# Cricetulus griseus Rab18 (Ras-related protein Rab-18)

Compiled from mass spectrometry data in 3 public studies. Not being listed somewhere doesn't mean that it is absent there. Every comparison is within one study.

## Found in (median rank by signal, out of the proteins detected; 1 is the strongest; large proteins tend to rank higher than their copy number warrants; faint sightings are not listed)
- CHO-K1GS cells [rank 420 of 4700 (1 study)]
- CHO-K1 cells [rank 1100 of 4400 (3 studies, 620 to 1300)]

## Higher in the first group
- non-antibody-producing CHO-K1GS cells grown in shake-flask culture | stationary phase (168 h) vs exponential growth phase (96 h) | 1.5× (n=4)